Schizosaccharomyces pombe mtr4 – ATP-dependent RNA helicase mtr4 [O14232]

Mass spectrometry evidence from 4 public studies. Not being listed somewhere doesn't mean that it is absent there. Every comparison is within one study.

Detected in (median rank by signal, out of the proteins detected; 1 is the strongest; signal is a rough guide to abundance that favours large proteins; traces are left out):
• cultured cells  rank 840 of 3000 (2 studies, 820 to 870)

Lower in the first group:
• phosphate-free medium for 4 h vs before starvation — Schizosaccharomyces pombe whole-cell lysates — 1.3-fold
• phosphate-free medium for 8 h vs before starvation — Schizosaccharomyces pombe whole-cell lysates — 1.5-fold
• phosphate-free medium for 12 h vs before starvation — Schizosaccharomyces pombe whole-cell lysates — 1.6-fold
• phosphate-free medium for 24 h vs before starvation — Schizosaccharomyces pombe whole-cell lysates — 1.7-fold
• phosphate starvation for 12 h vs phosphate-replete medium — culture medium of Schizosaccharomyces pombe cells grown in defined synthetic medium for 12 h — 3.7-fold (n=3)